## Saccharomyces cerevisiae NPR3 – Nitrogen permease regulator 3

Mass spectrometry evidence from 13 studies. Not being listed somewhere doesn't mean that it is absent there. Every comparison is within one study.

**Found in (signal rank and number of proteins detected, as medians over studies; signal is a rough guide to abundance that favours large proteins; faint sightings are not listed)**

cultured cells; rank 2500 of 4000 (5 studies, 340 to 3000)

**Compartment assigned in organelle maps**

vacuole; yeast cells

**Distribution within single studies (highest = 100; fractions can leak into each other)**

fractions of cultured cells: ER membranes, Rtn1 immunoisolation 100, carbonate-washed membranes 62, crude membranes 55, whole 32

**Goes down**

Zeocin vs untreated, in wild-type cells — chromatin fraction of alpha-factor G1-arrested Saccharomyces cerevisiae cells — 1.4-fold (n=3)
desiccated and rehydrated soluble fraction vs total lysate — clarified lysate of Saccharomyces cerevisiae BY4742 cells from log-phase culture — 1.6-fold (n=3)

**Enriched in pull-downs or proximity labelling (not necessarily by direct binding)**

Utp18-GFP pull-down vs GFP alone, both with b2-DHFR clogger induced — GFP-Trap pull-downs from baker's yeast cells — 2.1-fold (n=4)
EWS::FLI1-expressing cells vs empty plasmid cells, anti-EWSR1 pull-down — anti-EWSR1 immunoprecipitates from Saccharomyces cerevisiae cells — 3.2-fold (n=3)

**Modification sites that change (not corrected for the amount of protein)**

S1004 phosphorylation (P38742): 8 days of starvation vs exponential growth, both untreated — Saccharomyces cerevisiae cells grown in SD medium — quantified only in day 8 untreated (n=3)
S315 phosphorylation (P38742): 8 days of starvation vs exponential growth, both untreated — Saccharomyces cerevisiae cells grown in SD medium — quantified only in day 8 untreated (n=3)
S315 phosphorylation (P38742): nitrogen starvation vs exponential growth, wild type — Saccharomyces cerevisiae wild-type cells grown in synthetic dextrose complete medium — 2.2-fold higher (n=6)
S335 phosphorylation (P38742): 8 days of starvation vs exponential growth, both untreated — Saccharomyces cerevisiae cells grown in SD medium — quantified only in day 8 untreated (n=3)
S456 phosphorylation (P38742): rapamycin for 1 h vs untreated, in npr1 deletion cells — Saccharomyces cerevisiae cells grown in synthetic dextrose complete medium — 1.6-fold higher (n=3)
S475 phosphorylation (P38742): rapamycin for 1 h vs untreated, in npr1 deletion cells — Saccharomyces cerevisiae cells grown in synthetic dextrose complete medium — 1.7-fold lower (n=3)
S515 phosphorylation (P38742): 8 days of starvation vs exponential growth, both untreated — Saccharomyces cerevisiae cells grown in SD medium — quantified only in day 8 untreated (n=3)
T331 phosphorylation (P38742): 8 days of starvation vs exponential growth, both untreated — Saccharomyces cerevisiae cells grown in SD medium — quantified only in day 8 untreated (n=3)